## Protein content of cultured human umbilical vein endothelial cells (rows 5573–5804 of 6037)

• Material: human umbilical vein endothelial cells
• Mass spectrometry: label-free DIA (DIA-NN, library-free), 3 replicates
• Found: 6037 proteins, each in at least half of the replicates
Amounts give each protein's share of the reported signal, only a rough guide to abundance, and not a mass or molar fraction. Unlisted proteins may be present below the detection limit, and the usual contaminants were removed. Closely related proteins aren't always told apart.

• WDR19 WD repeat-containing protein 19 [Q8NEZ3] | 3.3 ppm, found in 2 of 3
• ZEB2 Zinc finger E-box-binding homeobox 2 [O60315] | 3.3 ppm
• GDPD5 Glycerophosphodiester phosphodiesterase domain-containing protein 5 [Q8WTR4] | 3.3 ppm, found in 2 of 3
• PLK1 Serine/threonine-protein kinase PLK1 [P53350] | 3.3 ppm
• GLRX5 Glutaredoxin-related protein 5, mitochondrial [Q86SX6] | 3.3 ppm
• SUPT4H1 Transcription elongation factor SPT4 [P63272] | 3.3 ppm
• GREB1 Protein GREB1 [Q4ZG55] | 3.3 ppm
• CHFR E3 ubiquitin-protein ligase CHFR [Q96EP1] | 3.3 ppm, found in 2 of 3
• GLUL Glutamine synthetase [P15104] | 3.3 ppm
• CFAP36 Cilia- and flagella-associated protein 36 [Q96G28] | 3.3 ppm
• ETV3 ETS translocation variant 3 [P41162] | 3.3 ppm, found in 2 of 3
• IGF1R Insulin-like growth factor 1 receptor [P08069] | 3.3 ppm
• TMEM223 Transmembrane protein 223 [A0PJW6] | 3.3 ppm
• RERE Arginine-glutamic acid dipeptide repeats protein [Q9P2R6] | 3.2 ppm, found in 2 of 3
• CYLD Ubiquitin carboxyl-terminal hydrolase CYLD [Q9NQC7] | 3.2 ppm, found in 2 of 3
• TMEM200A Transmembrane protein 200A [Q86VY9] | 3.2 ppm
• RRN3 RNA polymerase I-specific transcription initiation factor RRN3 [Q9NYV6] | 3.2 ppm, found in 2 of 3
• LMTK2 Serine/threonine-protein kinase LMTK2 [Q8IWU2] | 3.2 ppm
• KMT2C Histone-lysine N-methyltransferase 2C [Q8NEZ4] | 3.2 ppm, found in 2 of 3
• IRF2 Interferon regulatory factor 2 [P14316] | 3.2 ppm, found in 2 of 3
• TAF5 Transcription initiation factor TFIID subunit 5 [Q15542] | 3.2 ppm
• WDR73 Integrator complex assembly factor WDR73 [Q6P4I2] | 3.2 ppm, found in 2 of 3
• DGKH Diacylglycerol kinase eta [Q86XP1] | 3.2 ppm
• TREX1 Three-prime repair exonuclease 1 [Q9NSU2] | 3.2 ppm
• PACC1 Proton-activated chloride channel [Q9H813] | 3.2 ppm
• LRP6 Low-density lipoprotein receptor-related protein 6 [O75581] | 3.2 ppm, found in 2 of 3
• DGKE Diacylglycerol kinase epsilon [P52429] | 3.2 ppm, found in 2 of 3
• EMC6 ER membrane protein complex subunit 6 [Q9BV81] | 3.2 ppm, found in 2 of 3
• WDSUB1 WD repeat, SAM and U-box domain-containing protein 1 [Q8N9V3] | 3.2 ppm, found in 2 of 3
• CPNE7 Copine-7 [Q9UBL6] | 3.2 ppm, found in 2 of 3
• FCHSD2 F-BAR and double SH3 domains protein 2 [O94868] | 3.2 ppm
• PCDH12 Protocadherin-12 [Q9NPG4] | 3.2 ppm
• BBS2 BBSome complex member BBS2 [Q9BXC9] | 3.2 ppm
• DXO Decapping and exoribonuclease protein [O77932] | 3.1 ppm, found in 2 of 3
• ZEB1 Zinc finger E-box-binding homeobox 1 [P37275] | 3.1 ppm
• UTP23 rRNA-processing protein UTP23 homolog [Q9BRU9] | 3.1 ppm
• SEMA3F Semaphorin-3F [Q13275] | 3.1 ppm
• MAFG/MAFF Transcription factor MafG [O15525] | 3.1 ppm
• KLHL36 Kelch-like protein 36 [Q8N4N3] | 3.1 ppm, found in 2 of 3
• CIT Citron Rho-interacting kinase [O14578] | 3.1 ppm
• PMS1 PMS1 protein homolog 1 [P54277] | 3.1 ppm
• TOP3B DNA topoisomerase 3-beta-1 [O95985] | 3.1 ppm
• DGCR8 Microprocessor complex subunit DGCR8 [Q8WYQ5] | 3.1 ppm
• FANCI Fanconi anemia group I protein [Q9NVI1] | 3.1 ppm, found in 2 of 3
• ATXN1 Ataxin-1 [P54253] | 3.1 ppm, found in 2 of 3
• PKP2 Plakophilin-2 [Q99959] | 3.1 ppm, found in 2 of 3
• ASXL2 Putative Polycomb group protein ASXL2 [Q76L83] | 3.1 ppm
• KLHL8 Kelch-like protein 8 [Q9P2G9] | 3.1 ppm, found in 2 of 3
• CCNT1/CCNT2 Cyclin-T1 [O60563] | 3.1 ppm, found in 2 of 3
• CERK Ceramide kinase [Q8TCT0] | 3.1 ppm, found in 2 of 3
• BMP1 Bone morphogenetic protein 1 [P13497] | 3.1 ppm, found in 2 of 3
• TUBGCP6 Gamma-tubulin complex component 6 [Q96RT7] | 3.1 ppm
• NAA80 N-alpha-acetyltransferase 80 [Q93015] | 3 ppm, found in 2 of 3
• RMI2 RecQ-mediated genome instability protein 2 [Q96E14] | 3 ppm, found in 2 of 3
• SERPINB7 Serpin B7 [O75635] | 3 ppm, found in 2 of 3
• ADAMTS2 A disintegrin and metalloproteinase with thrombospondin motifs 2 [O95450] | 3 ppm, found in 2 of 3
• CXADR Coxsackievirus and adenovirus receptor [P78310] | 3 ppm, found in 2 of 3
• JAG2 Protein jagged-2 [Q9Y219] | 3 ppm
• PCBP4 Poly(rC)-binding protein 4 [P57723] | 3 ppm
• MAPKAPK3 MAP kinase-activated protein kinase 3 [Q16644] | 3 ppm, found in 2 of 3
• CDK5RAP1 Mitochondrial tRNA methylthiotransferase CDK5RAP1 [Q96SZ6] | 3 ppm, found in 2 of 3
• ATP5PF ATP synthase peripheral stalk subunit F6, mitochondrial [P18859] | 3 ppm
• PLXNA3 Plexin-A3 [P51805] | 3 ppm, found in 2 of 3
• PARP10 Protein mono-ADP-ribosyltransferase PARP10 [Q53GL7] | 3 ppm, found in 2 of 3
• CLEC11A C-type lectin domain family 11 member A [Q9Y240] | 3 ppm, found in 2 of 3
• PHAF1 Phagosome assembly factor 1 [Q9BSU1] | 3 ppm
• TBC1D9 TBC1 domain family member 9 [Q6ZT07] | 3 ppm, found in 2 of 3
• SIPA1L1 Signal-induced proliferation-associated 1-like protein 1 [O43166] | 3 ppm, found in 2 of 3
• CORO1A Coronin-1A [P31146] | 3 ppm
• SENP7 Sentrin-specific protease 7 [Q9BQF6] | 2.9 ppm, found in 2 of 3
• MRPL54 Large ribosomal subunit protein mL54 [Q6P161] | 2.9 ppm, found in 2 of 3
• CEBPZOS Protein CEBPZOS [A8MTT3] | 2.9 ppm, found in 2 of 3
• NECTIN1 Nectin-1 [Q15223] | 2.9 ppm, found in 2 of 3
• CASC3 Protein CASC3 [O15234] | 2.9 ppm
• CRADD Death domain-containing protein CRADD [P78560] | 2.9 ppm, found in 2 of 3
• PDZD8 PDZ domain-containing protein 8 [Q8NEN9] | 2.9 ppm, found in 2 of 3
• CERS5 Ceramide synthase 5 [Q8N5B7] | 2.9 ppm, found in 2 of 3
• SPEN Msx2-interacting protein [Q96T58] | 2.9 ppm
• SLC35F6 Solute carrier family 35 member F6 [Q8N357] | 2.9 ppm
• FCSK L-fucose kinase [Q8N0W3] | 2.9 ppm, found in 2 of 3
• SLC66A2 Solute carrier family 66 member 2 [Q8N2U9] | 2.9 ppm
• DUSP14 Dual specificity protein phosphatase 14 [O95147] | 2.9 ppm
• LRRC8D Volume-regulated anion channel subunit LRRC8D [Q7L1W4] | 2.9 ppm
• GON4L GON-4-like protein [Q3T8J9] | 2.9 ppm, found in 2 of 3
• ALKBH5 RNA demethylase ALKBH5 [Q6P6C2] | 2.8 ppm
• FANCD2 Fanconi anemia group D2 protein [Q9BXW9] | 2.8 ppm, found in 2 of 3
• MRM1 rRNA methyltransferase 1, mitochondrial [Q6IN84] | 2.8 ppm, found in 2 of 3
• SYVN1 E3 ubiquitin-protein ligase synoviolin [Q86TM6] | 2.8 ppm, found in 2 of 3
• ERO1B/ERO1A ERO1-like protein beta [Q86YB8] | 2.8 ppm
• LAPTM4A Lysosomal-associated transmembrane protein 4A [Q15012] | 2.8 ppm, found in 2 of 3
• PRDM2 PR domain zinc finger protein 2 [Q13029] | 2.8 ppm
• HDHD3 Haloacid dehalogenase-like hydrolase domain-containing protein 3 [Q9BSH5] | 2.8 ppm, found in 2 of 3
• STRIP2 Striatin-interacting protein 2 [Q9ULQ0] | 2.8 ppm
• TBCK TBC domain-containing protein kinase-like protein [Q8TEA7] | 2.8 ppm
• BRI3BP BRI3-binding protein [Q8WY22] | 2.8 ppm, found in 2 of 3
• MTHFS 5-formyltetrahydrofolate cyclo-ligase [P49914] | 2.8 ppm
• FLT4 Vascular endothelial growth factor receptor 3 [P35916] | 2.8 ppm, found in 2 of 3
• MTUS1 Microtubule-associated tumor suppressor 1 [Q9ULD2] | 2.8 ppm, found in 2 of 3
• PUS7L Pseudouridylate synthase PUS7L [Q9H0K6] | 2.8 ppm
• PYCARD Apoptosis-associated speck-like protein containing a CARD [Q9ULZ3] | 2.8 ppm
• KDM5B Lysine-specific demethylase 5B [Q9UGL1] | 2.8 ppm, found in 2 of 3
• ELF2 ETS-related transcription factor Elf-2 [Q15723] | 2.8 ppm
• ST3GAL6 Type 2 lactosamine alpha-2,3-sialyltransferase [Q9Y274] | 2.8 ppm, found in 2 of 3
• CCM2L Cerebral cavernous malformations 2 protein-like [Q9NUG4] | 2.8 ppm, found in 2 of 3
• STARD3 StAR-related lipid transfer protein 3 [Q14849] | 2.8 ppm
• INO80 Chromatin-remodeling ATPase INO80 [Q9ULG1] | 2.8 ppm, found in 2 of 3
• SSBP3 Single-stranded DNA-binding protein 3 [Q9BWW4] | 2.8 ppm
• ARHGAP23 Rho GTPase-activating protein 23 [Q9P227] | 2.8 ppm
• TSEN54 tRNA-splicing endonuclease subunit Sen54 [Q7Z6J9] | 2.8 ppm
• TMEM126B Complex I assembly factor TMEM126B, mitochondrial [Q8IUX1] | 2.8 ppm
• LOX Protein-lysine 6-oxidase [P28300] | 2.8 ppm
• CDAN1 Codanin-1 [Q8IWY9] | 2.7 ppm
• MAGI1 Membrane-associated guanylate kinase, WW and PDZ domain-containing protein 1 [Q96QZ7] | 2.7 ppm
• USP36 Ubiquitin carboxyl-terminal hydrolase 36 [Q9P275] | 2.7 ppm, found in 2 of 3
• UBE3D E3 ubiquitin-protein ligase E3D [Q7Z6J8] | 2.7 ppm
• STX10 Syntaxin-10 [O60499] | 2.7 ppm, found in 2 of 3
• RACGAP1 Rac GTPase-activating protein 1 [Q9H0H5] | 2.7 ppm, found in 2 of 3
• VEPH1 Ventricular zone-expressed PH domain-containing protein homolog 1 [Q14D04] | 2.7 ppm
• RAI1 Retinoic acid-induced protein 1 [Q7Z5J4] | 2.7 ppm
• ACSL5 Long-chain-fatty-acid--CoA ligase 5 [Q9ULC5] | 2.7 ppm
• UNC5B Netrin receptor UNC5B [Q8IZJ1] | 2.7 ppm, found in 2 of 3
• NSD3 Histone-lysine N-methyltransferase NSD3 [Q9BZ95] | 2.7 ppm, found in 2 of 3
• KDM3A Lysine-specific demethylase 3A [Q9Y4C1] | 2.7 ppm, found in 2 of 3
• WDR41 WD repeat-containing protein 41 [Q9HAD4] | 2.7 ppm, found in 2 of 3
• LENG1 Leukocyte receptor cluster member 1 [Q96BZ8] | 2.7 ppm, found in 2 of 3
• TRMT61A tRNA (adenine(58)-N(1))-methyltransferase catalytic subunit TRMT61A [Q96FX7] | 2.6 ppm, found in 2 of 3
• BRWD1 Bromodomain and WD repeat-containing protein 1 [Q9NSI6] | 2.6 ppm
• ATP7B Copper-transporting ATPase 2 [P35670] | 2.6 ppm
• TECPR2 Tectonin beta-propeller repeat-containing protein 2 [O15040] | 2.6 ppm, found in 2 of 3
• TANGO2 Transport and Golgi organization protein 2 homolog [Q6ICL3] | 2.6 ppm, found in 2 of 3
• ZER1 Protein zer-1 homolog [Q7Z7L7] | 2.6 ppm, found in 2 of 3
• CIAO2A Cytosolic iron-sulfur assembly component 2A [Q9H5X1] | 2.6 ppm, found in 2 of 3
• ARV1 Protein ARV1 [Q9H2C2] | 2.6 ppm, found in 2 of 3
• CREM cAMP-responsive element modulator [Q03060] | 2.6 ppm
• SMG7 Nonsense-mediated mRNA decay factor SMG7 [Q92540] | 2.6 ppm
• MALT1 Mucosa-associated lymphoid tissue lymphoma translocation protein 1 [Q9UDY8] | 2.6 ppm, found in 2 of 3
• PARP16 Protein mono-ADP-ribosyltransferase PARP16 [Q8N5Y8] | 2.6 ppm, found in 2 of 3
• CHEK1 Serine/threonine-protein kinase Chk1 [O14757] | 2.6 ppm
• IP6K1 Inositol hexakisphosphate kinase 1 [Q92551] | 2.6 ppm
• FADS1 Acyl-CoA (8-3)-desaturase [O60427] | 2.6 ppm, found in 2 of 3
• MTFR1 Mitochondrial fission regulator 1 [Q15390] | 2.5 ppm
• NR2C2 Nuclear receptor subfamily 2 group C member 2 [P49116] | 2.5 ppm, found in 2 of 3
• AMZ2 Archaemetzincin-2 [Q86W34] | 2.5 ppm
• TARBP2 RISC-loading complex subunit TARBP2 [Q15633] | 2.5 ppm, found in 2 of 3
• RAPGEF5 Rap guanine nucleotide exchange factor 5 [Q92565] | 2.5 ppm, found in 2 of 3
• PEX16 Peroxisomal membrane protein PEX16 [Q9Y5Y5] | 2.5 ppm, found in 2 of 3
• AP4B1 AP-4 complex subunit beta-1 [Q9Y6B7] | 2.5 ppm
• ROR1 Inactive tyrosine-protein kinase transmembrane receptor ROR1 [Q01973] | 2.5 ppm, found in 2 of 3
• DNAJC5 DnaJ homolog subfamily C member 5 [Q9H3Z4] | 2.5 ppm
• ZGPAT Zinc finger CCCH-type with G patch domain-containing protein [Q8N5A5] | 2.5 ppm, found in 2 of 3
• GULP1 PTB domain-containing engulfment adapter protein 1 [Q9UBP9] | 2.5 ppm, found in 2 of 3
• RIN3 Ras and Rab interactor 3 [Q8TB24] | 2.5 ppm, found in 2 of 3
• ZBTB2 Zinc finger and BTB domain-containing protein 2 [Q8N680] | 2.5 ppm
• PRR12 Proline-rich protein 12 [Q9ULL5] | 2.5 ppm
• ZNF423 Zinc finger protein 423 [Q2M1K9] | 2.5 ppm, found in 2 of 3
• BLTP3A Bridge-like lipid transfer protein family member 3A [Q6BDS2] | 2.5 ppm
• CES2 Cocaine esterase [O00748] | 2.5 ppm, found in 2 of 3
• PLP2 Proteolipid protein 2 [Q04941] | 2.5 ppm
• ABCC5 ATP-binding cassette sub-family C member 5 [O15440] | 2.5 ppm, found in 2 of 3
• PHLDA2 Pleckstrin homology-like domain family A member 2 [Q53GA4] | 2.5 ppm, found in 2 of 3
• POMGNT1 Protein O-linked-mannose beta-1,2-N-acetylglucosaminyltransferase 1 [Q8WZA1] | 2.5 ppm, found in 2 of 3
• NDC80 Kinetochore protein NDC80 homolog [O14777] | 2.5 ppm, found in 2 of 3
• CFAP157 Cilia- and flagella-associated protein 157 [Q5JU67] | 2.5 ppm
• UTY/KDM6A Histone demethylase UTY [O14607] | 2.5 ppm
• TP53I11 Tumor protein p53-inducible protein 11 [O14683] | 2.5 ppm
• SLC9A6 Sodium/hydrogen exchanger 6 [Q92581] | 2.5 ppm
• ZNF106 Zinc finger protein 106 [Q9H2Y7] | 2.4 ppm, found in 2 of 3
• LIN7A/LIN7C Protein lin-7 homolog A [O14910] | 2.4 ppm
• PHF2 Lysine-specific demethylase PHF2 [O75151] | 2.4 ppm, found in 2 of 3
• RBMX2 RNA-binding motif protein, X-linked 2 [Q9Y388] | 2.4 ppm, found in 2 of 3
• INTS6L/INTS6 Integrator complex subunit 6-like [Q5JSJ4] | 2.4 ppm, found in 2 of 3
• SSH1 Protein phosphatase Slingshot homolog 1 [Q8WYL5] | 2.4 ppm, found in 2 of 3
• CABLES1 CDK5 and ABL1 enzyme substrate 1 [Q8TDN4] | 2.4 ppm, found in 2 of 3
• GPT2 Alanine aminotransferase 2 [Q8TD30] | 2.4 ppm
• PMM1 Phosphomannomutase 1 [Q92871] | 2.4 ppm, found in 2 of 3
• RFNG Beta-1,3-N-acetylglucosaminyltransferase radical fringe [Q9Y644] | 2.4 ppm, found in 2 of 3
• ZC2HC1A Zinc finger C2HC domain-containing protein 1A [Q96GY0] | 2.4 ppm, found in 2 of 3
• C2orf76 UPF0538 protein C2orf76 [Q3KRA6] | 2.4 ppm, found in 2 of 3
• GFER FAD-linked sulfhydryl oxidase ALR [P55789] | 2.4 ppm
• TCF12 Transcription factor 12 [Q99081] | 2.4 ppm
• VEZT Vezatin [Q9HBM0] | 2.4 ppm
• CHST11 Carbohydrate sulfotransferase 11 [Q9NPF2] | 2.3 ppm
• KIF23 Kinesin-like protein KIF23 [Q02241] | 2.3 ppm
• RBCK1 RanBP-type and C3HC4-type zinc finger-containing protein 1 [Q9BYM8] | 2.3 ppm, found in 2 of 3
• DCAF11 DDB1- and CUL4-associated factor 11 [Q8TEB1] | 2.3 ppm, found in 2 of 3
• ARSD Arylsulfatase D [P51689] | 2.3 ppm, found in 2 of 3
• CCDC186 Coiled-coil domain-containing protein 186 [Q7Z3E2] | 2.3 ppm, found in 2 of 3
• TUT4 Terminal uridylyltransferase 4 [Q5TAX3] | 2.3 ppm, found in 2 of 3
• ERCC1 DNA excision repair protein ERCC-1 [P07992] | 2.3 ppm, found in 2 of 3
• SMPD2 Sphingomyelin phosphodiesterase 2 [O60906] | 2.3 ppm, found in 2 of 3
• ING5 Inhibitor of growth protein 5 [Q8WYH8] | 2.3 ppm, found in 2 of 3
• TOP3A DNA topoisomerase 3-alpha [Q13472] | 2.3 ppm, found in 2 of 3
• SLC25A30 Kidney mitochondrial carrier protein 1 [Q5SVS4] | 2.3 ppm, found in 2 of 3
• CCDC61 Centrosomal protein CCDC61 [Q9Y6R9] | 2.3 ppm, found in 2 of 3
• CUZD1 CUB and zona pellucida-like domain-containing protein 1 [Q86UP6] | 2.3 ppm, found in 2 of 3
• RTTN Rotatin [Q86VV8] | 2.3 ppm, found in 2 of 3
• MRS2 Magnesium transporter MRS2 homolog, mitochondrial [Q9HD23] | 2.2 ppm, found in 2 of 3
• KDM5A Lysine-specific demethylase 5A [P29375] | 2.2 ppm, found in 2 of 3
• ABI3BP Target of Nesh-SH3 [Q7Z7G0] | 2.2 ppm
• SLC30A5 Proton-coupled zinc antiporter SLC30A5 [Q8TAD4] | 2.2 ppm
• NCS1 Neuronal calcium sensor 1 [P62166] | 2.2 ppm, found in 2 of 3
• ARRB2 Beta-arrestin-2 [P32121] | 2.2 ppm, found in 2 of 3
• NAA20 N-alpha-acetyltransferase 20 [P61599] | 2.2 ppm, found in 2 of 3
• FAM133B Protein FAM133B [Q5BKY9] | 2.2 ppm, found in 2 of 3
• SNX15 Sorting nexin-15 [Q9NRS6] | 2.2 ppm, found in 2 of 3
• ST8SIA4 CMP-N-acetylneuraminate-poly-alpha-2,8-sialyltransferase [Q92187] | 2.2 ppm
• ZNF592 Zinc finger protein 592 [Q92610] | 2.2 ppm, found in 2 of 3
• ING1 Inhibitor of growth protein 1 [Q9UK53] | 2.2 ppm, found in 2 of 3
• CDKN2A Cyclin-dependent kinase inhibitor 2A [P42771] | 2.2 ppm, found in 2 of 3
• FANCL E3 ubiquitin-protein ligase FANCL [Q9NW38] | 2.2 ppm, found in 2 of 3
• SNX25 Sorting nexin-25 [Q9H3E2] | 2.2 ppm
• FBXO9 F-box only protein 9 [Q9UK97] | 2.2 ppm
• FZD6 Frizzled-6 [O60353] | 2.2 ppm
• CSNK1G2 Casein kinase I isoform gamma-2 [P78368] | 2.2 ppm
• SOX7 Transcription factor SOX-7 [Q9BT81] | 2.2 ppm, found in 2 of 3
• DUSP6 Dual specificity protein phosphatase 6 [Q16828] | 2.2 ppm, found in 2 of 3
• PITPNM1 Membrane-associated phosphatidylinositol transfer protein 1 [O00562] | 2.2 ppm, found in 2 of 3
• PRPS1 Ribose-phosphate pyrophosphokinase 1 [P60891] | 2.2 ppm
• SETMAR Histone-lysine N-methyltransferase SETMAR [Q53H47] | 2.2 ppm, found in 2 of 3
• D2HGDH D-2-hydroxyglutarate dehydrogenase, mitochondrial [Q8N465] | 2.2 ppm, found in 2 of 3
• MEX3A RNA-binding protein MEX3A [A1L020] | 2.2 ppm, found in 2 of 3
• FRK Tyrosine-protein kinase FRK [P42685] | 2.1 ppm, found in 2 of 3
• VRK3 Serine/threonine-protein kinase VRK3 [Q8IV63] | 2.1 ppm, found in 2 of 3
• GGA2 ADP-ribosylation factor-binding protein GGA2 [Q9UJY4] | 2.1 ppm, found in 2 of 3
• METAP1D Methionine aminopeptidase 1D, mitochondrial [Q6UB28] | 2.1 ppm, found in 2 of 3
• CLTB Clathrin light chain B [P09497] | 2.1 ppm
• DROSHA Ribonuclease 3 [Q9NRR4] | 2.1 ppm
• ANAPC10 Anaphase-promoting complex subunit 10 [Q9UM13] | 2.1 ppm, found in 2 of 3
• HMBOX1 Homeobox-containing protein 1 [Q6NT76] | 2.1 ppm, found in 2 of 3
• EPS8L2 Epidermal growth factor receptor kinase substrate 8-like protein 2 [Q9H6S3] | 2.1 ppm, found in 2 of 3
• MIOS GATOR2 complex protein MIOS [Q9NXC5] | 2.1 ppm, found in 2 of 3
• C3 Complement C3 [P01024] | 2.1 ppm, found in 2 of 3